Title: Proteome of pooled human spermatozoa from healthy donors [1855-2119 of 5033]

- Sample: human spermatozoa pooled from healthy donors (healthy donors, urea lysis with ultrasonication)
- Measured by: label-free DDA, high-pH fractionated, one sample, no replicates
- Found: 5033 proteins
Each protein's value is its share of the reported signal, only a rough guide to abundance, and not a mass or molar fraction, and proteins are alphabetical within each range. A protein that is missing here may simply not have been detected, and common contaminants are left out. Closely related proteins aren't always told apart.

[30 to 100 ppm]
- 4-aminobutyrate aminotransferase, mitochondrial (ABAT) [P80404]
- Acyl-coenzyme A thioesterase 8 (ACOT8) [O14734]
- Peroxisomal acyl-coenzyme A oxidase 3 (ACOX3) [O15254]
- Adenosine kinase (ADK) [P55263]
- Proteasomal ubiquitin receptor ADRM1 (ADRM1) [Q16186]
- Adenylosuccinate synthetase isozyme 2 (ADSS2) [P30520]
- Adenosylhomocysteinase 3 (AHCYL2) [Q96HN2]
- Aldehyde dehydrogenase family 16 member A1 (ALDH16A1) [Q8IZ83]
- S-adenosylmethionine decarboxylase proenzyme (AMD1) [P17707]
- Ankyrin repeat and KH domain-containing protein 1 (ANKHD1) [Q8IWZ3]
- AP-1 complex subunit mu-1 (AP1M1) [Q9BXS5]
- AP-3 complex subunit sigma-1 (AP3S1) [Q92572]
- DNA dC->dU-editing enzyme APOBEC-3C (APOBEC3C) [Q9NRW3]
- Arginase-2, mitochondrial (ARG2) [P78540]
- Rho guanine nucleotide exchange factor 5 (ARHGEF5) [Q12774]
- ADP-ribosylation factor-like protein 8A (ARL8A) [Q96BM9]
- Actin-related protein 2/3 complex subunit 3 (ARPC3) [O15145]
- Arpin (ARPIN) [Q7Z6K5]
- Autophagy-related protein 16-1 (ATG16L1) [Q676U5]
- Calcium-transporting ATPase type 2C member 1 (ATP2C1) [P98194]
- BRISC and BRCA1-A complex member 2 (BABAM2) [Q9NXR7]
- eIF5-mimic protein 1 (BZW2) [Q9Y6E2]
- Protein Njmu-R1 (C17orf75) [Q9HAS0]
- Cell adhesion molecule 1 (CADM1) [Q9BY67]
- Calcium-binding and coiled-coil domain-containing protein 2 (CALCOCO2) [Q13137]
- F-actin-uncapping protein LRRC16A (CARMIL1) [Q5VZK9]
- Vacuolar fusion protein CCZ1 homolog (CCZ1/CCZ1B) [P86791]
- CD82 antigen (CD82) [P27701]
- Cyclin-dependent kinase 5 (CDK5) [Q00535]
- CMT1A duplicated region transcript 15 protein (CDRT15) [Q96T59]
- Protein Flattop (CFAP126) [Q5VTH2]
- Cilia- and flagella-associated protein 47 (CFAP47) [Q6ZTR5]
- Cilia- and flagella-associated protein 53 (CFAP53) [Q96M91]
- Cilia- and flagella-associated protein 70 (CFAP70) [Q5T0N1]
- CDGSH iron-sulfur domain-containing protein 2 (CISD2) [Q8N5K1]
- Chloride intracellular channel protein 3 (CLIC3) [O95833]
- Clustered mitochondria protein homolog (CLUH) [O75153]
- Protein canopy homolog 3 (CNPY3) [Q9BT09]
- Cytochrome c oxidase subunit 6B1 (COX6B1) [P14854]
- Copine-1 (CPNE1) [Q99829]
- Carboxypeptidase Q (CPQ) [Q9Y646]
- Carnitine O-palmitoyltransferase 1, liver isoform (CPT1A) [P50416]
- Cysteine-rich protein 2 (CRIP2) [P52943]
- Adapter molecule crk (CRK) [P46108]
- Tyrosine-protein kinase CSK (CSK) [P41240]
- Catenin alpha-1 (CTNNA1) [P35221]
- CTP synthase 2 (CTPS2) [Q9NRF8]
- Cathepsin B (CTSB) [P07858]
- Cullin-1 (CUL1) [Q13616]
- Copper homeostasis protein cutC homolog (CUTC) [Q9NTM9]
- C-X-C motif chemokine 16 (CXCL16) [Q9H2A7]
- DAZ-associated protein 1 (DAZAP1) [Q96EP5]
- Dynactin subunit 4 (DCTN4) [Q9UJW0]
- Phospholipase DDHD1 (DDHD1) [Q8NEL9]
- Protein DDI1 homolog 1 (DDI1) [Q8WTU0]
- Protein DDI1 homolog 2 (DDI2) [Q5TDH0]
- ATP-dependent RNA helicase A (DHX9) [Q08211]
- Dynein axonemal intermediate chain 3 (DNAI3) [Q8IWG1]
- Dedicator of cytokinesis protein 9 (DOCK9) [Q9BZ29]
- Dipeptidase 1 (DPEP1) [P16444]
- Dynein regulatory complex protein 1 (DRC1) [Q96MC2]
- Dynein regulatory complex subunit 7 (DRC7) [Q8IY82]
- E3 ubiquitin-protein ligase DTX3L (DTX3L) [Q8TDB6]
- Dynein light chain Tctex-type protein 2 (DYNLT2) [Q8IZS6]
- Extracellular matrix protein 1 (ECM1) [Q16610]
- EGF-like repeat and discoidin I-like domain-containing protein 3 (EDIL3) [O43854]
- EF-hand domain-containing family member B (EFHB) [Q8N7U6]
- eIF-2-alpha kinase GCN2 (EIF2AK4) [Q9P2K8]
- Eukaryotic translation initiation factor 3 subunit J (EIF3J) [O75822]
- ELMO domain-containing protein 2 (ELMOD2) [Q8IZ81]
- Enkurin (ENKUR) [Q8TC29]
- Equatorin (EQTN) [Q9NQ60]
- ERO1-like protein beta (ERO1B) [Q86YB8]
- FAS-associated factor 1 (FAF1) [Q9UNN5]
- Protein FAM135A (FAM135A) [Q9P2D6]
- Protein FAM170A (FAM170A) [A1A519]
- Protein FAM209A (FAM209A) [Q5JX71]
- Protein FAM81B (FAM81B) [Q96LP2]
- FAD synthase (FLAD1) [Q8NFF5]
- Tissue alpha-L-fucosidase (FUCA1) [P04066]
- FYVE and coiled-coil domain-containing protein 1 (FYCO1) [Q9BQS8]
- Lysosomal alpha-glucosidase (GAA) [P10253]
- Lysophospholipase D GDPD1 (GDPD1) [Q8N9F7]
- Geranylgeranyl pyrophosphate synthase (GGPS1) [O95749]
- Growth hormone-inducible transmembrane protein (GHITM) [Q9H3K2]
- Glucose-induced degradation protein 8 homolog (GID8) [Q9NWU2]
- Guanine nucleotide-binding protein G(I)/G(S)/G(O) subunit gamma-5 (GNG5) [P63218]
- Guanine nucleotide-binding protein G(I)/G(S)/G(O) subunit gamma-7 (GNG7) [O60262]
- Gephyrin (GPHN) [Q9NQX3]
- Glycogen synthase kinase-3 beta (GSK3B) [P49841]
- Glutathione S-transferase kappa 1 (GSTK1) [Q9Y2Q3]
- Maleylacetoacetate isomerase (GSTZ1) [O43708]
- Histidine--tRNA ligase, cytoplasmic (HARS1) [P12081]
- E3 ubiquitin-protein ligase HECTD1 (HECTD1) [Q9ULT8]
- E3 ubiquitin-protein ligase HECTD3 (HECTD3) [Q5T447]
- Probable E3 ubiquitin-protein ligase HERC1 (HERC1) [Q15751]
- HIG1 domain family member 1A, mitochondrial (HIGD1A/HIGD1C) [Q9Y241]
- Huntingtin-interacting protein 1 (HIP1) [O00291]
- Heterogeneous nuclear ribonucleoproteins A2/B1 (HNRNPA2B1) [P22626]
- Heterogeneous nuclear ribonucleoprotein A3 (HNRNPA3) [P51991]
- Hydroxysteroid dehydrogenase-like protein 2 (HSDL2) [Q6YN16]
- Intraflagellar transport protein 27 homolog (IFT27) [Q9BW83]
- Intraflagellar transport protein 74 homolog (IFT74) [Q96LB3]
- Intraflagellar transport protein 80 homolog (IFT80) [Q9P2H3]
- Immunoglobulin-binding protein 1 (IGBP1) [P78318]
- Inhibitor of nuclear factor kappa-B kinase subunit beta (IKBKB) [O14920]
- Phosphatidylinositol 3,4,5-trisphosphate 5-phosphatase 2 (INPPL1) [O15357]
- Kelch-like ECH-associated protein 1 (KEAP1) [Q14145]
- Kinesin-like protein KIF9 (KIF9) [Q9HAQ2]
- Kinectin (KTN1) [Q86UP2]
- LanC-like protein 2 (LANCL2) [Q9NS86]
- La-related protein 1 (LARP1) [Q6PKG0]
- Galectin-3 (LGALS3) [P17931]
- Serine/threonine-protein kinase LMTK2 (LMTK2) [Q8IWU2]
- Endoplasmic reticulum junction formation protein lunapark (LNPK) [Q9C0E8]
- Leucine-rich repeat-containing protein 59 (LRRC59) [Q96AG4]
- Cation-dependent mannose-6-phosphate receptor (M6PR) [P20645]
- Mitogen-activated protein kinase kinase kinase 5 (MAP3K5) [Q99683]
- Mitogen-activated protein kinase 14 (MAPK14) [Q16539]
- Mitogen-activated protein kinase 9 (MAPK9) [P45984]
- Membrane-bound acylglycerophosphatidylinositol O-acyltransferase MBOAT7 (MBOAT7) [Q96N66]
- Malignant T-cell-amplified sequence 1 (MCTS1) [Q9ULC4]
- LRP chaperone MESD (MESD) [Q14696]
- Alpha-1,3-mannosyl-glycoprotein 2-beta-N-acetylglucosaminyltransferase (MGAT1) [P26572]
- GATOR2 complex protein MIOS (MIOS) [Q9NXC5]
- Target of rapamycin complex subunit LST8 (MLST8) [Q9BVC4]
- Corrinoid adenosyltransferase MMAB (MMAB) [Q96EY8]
- Methylmalonyl-CoA mutase, mitochondrial (MMUT) [P22033]
- Helicase MOV-10 (MOV10) [Q9HCE1]
- Beta-microseminoprotein (MSMB) [P08118]
- S-methyl-5'-thioadenosine phosphorylase (MTAP) [Q13126]
- Methylenetetrahydrofolate reductase (NADPH) (MTHFR) [P42898]
- Myotubularin-related protein 12 (MTMR12) [Q9C0I1]
- Metaxin-1 (MTX1) [Q13505]
- Mucin-2 (MUC2) [Q02817]
- Gamma-soluble NSF attachment protein (NAPG) [Q99747]
- ATP-dependent (S)-NAD(P)H-hydrate dehydratase (NAXD) [Q8IW45]
- BOS complex subunit NCLN (NCLN) [Q969V3]
- NADH dehydrogenase [ubiquinone] 1 beta subcomplex subunit 4 (NDUFB4) [O95168]
- NADH dehydrogenase [ubiquinone] 1 subunit C2 (NDUFC2/NDUFC2-KCTD14) [O95298]
- NADH dehydrogenase [ubiquinone] iron-sulfur protein 3, mitochondrial (NDUFS3) [O75489]
- Ribosome quality control complex subunit NEMF (NEMF) [O60524]
- Protein NipSnap homolog 2 (NIPSNAP2) [O75323]
- Omega-amidase NIT2 (NIT2) [Q9NQR4]
- Nucleoside diphosphate kinase 3 (NME3) [Q13232]
- NmrA-like family domain-containing protein 1 (NMRAL1) [Q9HBL8]
- Nuclear receptor-binding protein (NRBP1) [Q9UHY1]
- Nucleoporin NUP35 (NUP35) [Q8NFH5]
- Nuclear pore complex protein Nup98-Nup96 (NUP98) [P52948]
- Ornithine decarboxylase antizyme 3 (OAZ3) [Q9UMX2]
- Inositol polyphosphate 5-phosphatase OCRL (OCRL) [Q01968]
- Outer dynein arm-docking complex subunit 1 (ODAD1) [Q96M63]
- UDP-N-acetylglucosamine--peptide N-acetylglucosaminyltransferase 110 kDa subunit (OGT) [O15294]
- Ubiquitin thioesterase OTUB2 (OTUB2) [Q96DC9]
- Pterin-4-alpha-carbinolamine dehydratase (PCBD1) [P61457]
- 3',5'-cyclic-AMP phosphodiesterase 4D (PDE4D) [Q08499]
- Geranylgeranyl transferase type-1 subunit beta (PGGT1B) [P53609]
- Phosphatidylinositol 4-phosphate 3-kinase C2 domain-containing subunit alpha (PIK3C2A) [O00443]
- Phosphatidylinositol 5-phosphate 4-kinase type-2 beta (PIP4K2B) [P78356]
- Cytosolic phospholipase A2 (PLA2G4A) [P47712]
- Platelet-activating factor acetylhydrolase (PLA2G7) [Q13093]
- Putative phospholipase B-like 2 (PLBD2) [Q8NHP8]
- Mitochondrial-processing peptidase subunit alpha (PMPCA) [Q10713]
- Pyridoxine-5'-phosphate oxidase (PNPO) [Q9NVS9]
- Peptidyl-prolyl cis-trans isomerase D (PPID) [Q08752]
- Probable inactive peptidyl-prolyl cis-trans isomerase-like 6 (PPIL6) [Q8IXY8]
- Protein phosphatase 1B (PPM1B) [O75688]
- Protein phosphatase 1 regulatory subunit 3D (PPP1R3D) [O95685]
- Serine/threonine-protein phosphatase 2A 65 kDa regulatory subunit A beta isoform (PPP2R1B) [P30154]
- Calcineurin subunit B type 1 (PPP3R1) [P63098]
- Serine/threonine-protein phosphatase 4 catalytic subunit (PPP4C) [P60510]
- Lysosomal Pro-X carboxypeptidase (PRCP) [P42785]
- Major prion protein (PRNP) [P04156]
- Proteasome subunit beta type-8 (PSMB8) [P28062]
- Prostaglandin G/H synthase 2 (PTGS2) [P35354]
- Glutamine-rich protein 2 (QRICH2) [Q9H0J4]
- Rab11 family-interacting protein 1 (RAB11FIP1) [Q6WKZ4]
- Ras-related protein Rab-28 (RAB28) [P51157]
- Ras-related protein Rab-4A (RAB4A) [P20338]
- Ras-related protein Rab-4B (RAB4B) [P61018]
- Prenylated Rab acceptor protein 1 (RABAC1) [Q9UI14]
- Rab GTPase-binding effector protein 2 (RABEP2) [Q9H5N1]
- Rab5 GDP/GTP exchange factor (RABGEF1) [Q9UJ41]
- Ran GTPase-activating protein 1 (RANGAP1) [P46060]
- Rap1 GTPase-activating protein 1 (RAP1GAP) [P47736]
- Serine hydrolase RBBP9 (RBBP9) [O75884]
- Retinol dehydrogenase 14 (RDH14) [Q9HBH5]
- RalBP1-associated Eps domain-containing protein 2 (REPS2) [Q8NFH8]
- All-trans-retinol 13,14-reductase (RETSAT) [Q6NUM9]
- Rapamycin-insensitive companion of mTOR (RICTOR) [Q6R327]
- Ribonuclease 4 (RNASE4) [P34096]
- RING finger protein 17 (RNF17) [Q9BXT8]
- Rho-associated protein kinase 2 (ROCK2) [O75116]
- Large ribosomal subunit protein eL32 (RPL32) [P62910]
- Large ribosomal subunit protein uL6 (RPL9) [P32969]
- Small ribosomal subunit protein uS11 (RPS14) [P62263]
- Small ribosomal subunit protein uS10 (RPS20) [P60866]
- Small ribosomal subunit protein uS12 (RPS23) [P62266]
- Small ribosomal subunit protein eS7 (RPS7) [P62081]
- Ribonucleoside-diphosphate reductase large subunit (RRM1) [P23921]
- Ribonucleoside-diphosphate reductase subunit M2 B (RRM2B) [Q7LG56]
- RUS family member 1 (RUSF1) [Q96GQ5]
- RWD domain-containing protein 2A (RWDD2A) [Q9UIY3]
- Protein S100-A6 (S100A6) [P06703]
- Syntenin-1 (SDCBP) [O00560]
- Nucleoporin SEH1 (SEH1L) [Q96EE3]
- Protein sel-1 homolog 1 (SEL1L) [Q9UBV2]
- Plasma serine protease inhibitor (SERPINA5) [P05154]
- S-phase kinase-associated protein 1 (SKP1) [P63208]
- Solute carrier family 12 member 2 (SLC12A2) [P55011]
- Testis anion transporter 1 (SLC26A8) [Q96RN1]
- Choline transporter-like protein 4 (SLC44A4) [Q53GD3]
- Solute carrier organic anion transporter family member 6A1 (SLCO6A1) [Q86UG4]
- Sperm-associated antigen 16 protein (SPAG16) [Q8N0X2]
- Sperm-associated antigen 8 (SPAG8) [Q99932]
- Signal recognition particle subunit SRP54 (SRP54) [P61011]
- Signal transducing adapter molecule 2 (STAM2) [O75886]
- Syntaxin-12 (STX12) [Q86Y82]
- Succinate--CoA ligase [GDP-forming] subunit beta, mitochondrial (SUCLG2) [Q96I99]
- SUN domain-containing protein 3 (SUN3) [Q8TAQ9]
- SUN domain-containing protein 5 (SUN5) [Q8TC36]
- Synapse-associated protein 1 (SYAP1) [Q96A49]
- Transforming acidic coiled-coil-containing protein 2 (TACC2) [O95359]
- TBC1 domain family member 13 (TBC1D13) [Q9NVG8]
- TBC1 domain family member 8B (TBC1D8B) [Q0IIM8]
- Tubulin-folding cofactor B (TBCB) [Q99426]
- TRPM8 channel-associated factor 1 (TCAF1) [Q9Y4C2]
- Testis-expressed protein 11 (TEX11) [Q8IYF3]
- Testis-expressed protein 44 (TEX44) [Q53QW1]
- tRNA (32-2'-O)-methyltransferase regulator THADA (THADA) [Q6YHU6]
- Thiamine-triphosphatase (THTPA) [Q9BU02]
- Metalloproteinase inhibitor 3 (TIMP3) [P35625]
- Transmembrane 9 superfamily member 4 (TM9SF4) [Q92544]
- Tomoregulin-2 (TMEFF2) [Q9UIK5]
- Transmembrane protein 209 (TMEM209) [Q96SK2]
- Transmembrane protein 87A (TMEM87A) [Q8NBN3]
- Thiol S-methyltransferase TMT1A (TMT1A) [Q9H8H3]
- Target of Myb1 membrane trafficking protein (TOM1) [O60784]
- TOM1-like protein 1 (TOM1L1) [O75674]
- Mitochondrial import receptor subunit TOM40 homolog (TOMM40) [O96008]
- Tumor necrosis factor receptor type 1-associated DEATH domain protein (TRADD) [Q15628]
- Trafficking protein particle complex subunit 11 (TRAPPC11) [Q7Z392]
- Trafficking protein particle complex subunit 12 (TRAPPC12) [Q8WVT3]
- Probable E3 ubiquitin-protein ligase TRIML1 (TRIML1) [Q8N9V2]
- Pachytene checkpoint protein 2 homolog (TRIP13) [Q15645]
- Tuberin (TSC2) [P49815]
- Translin-associated protein X (TSNAX) [Q99598]
- Testis-specific serine/threonine-protein kinase 6 (TSSK6) [Q9BXA6]
- Tetratricopeptide repeat protein 27 (TTC27) [Q6P3X3]
- Tubulin alpha-4A chain (TUBA4A) [P68366]
- Terminal uridylyltransferase 7 (TUT7) [Q5VYS8]
- Ubiquitin-conjugating enzyme E2 L3 (UBE2L3) [P68036]
- Ubiquitin-conjugating enzyme E2 variant 2 (UBE2V2) [Q15819]
- E3 ubiquitin-protein ligase UBR2 (UBR2) [Q8IWV8]
- E3 ubiquitin-protein ligase UBR3 (UBR3) [Q6ZT12]
- Ubiquitin carboxyl-terminal hydrolase 15 (USP15) [Q9Y4E8]
- Vitamin K epoxide reductase complex subunit 1-like protein 1 (VKORC1L1) [Q8N0U8]
- Vacuolar protein-sorting-associated protein 36 (VPS36) [Q86VN1]
- Vacuolar protein sorting-associated protein 4B (VPS4B) [O75351]
- Vacuolar protein sorting-associated protein 52 homolog (VPS52) [Q8N1B4]
- WD repeat-containing protein 19 (WDR19) [Q8NEZ3]
- Protein WFDC11 (WFDC11) [Q8NEX6]
- WD repeat domain phosphoinositide-interacting protein 2 (WIPI2) [Q9Y4P8]
- Zinc finger MYND domain-containing protein 12 (ZMYND12) [Q9H0C1]
- Centromere/kinetochore protein zw10 homolog (ZW10) [O43264]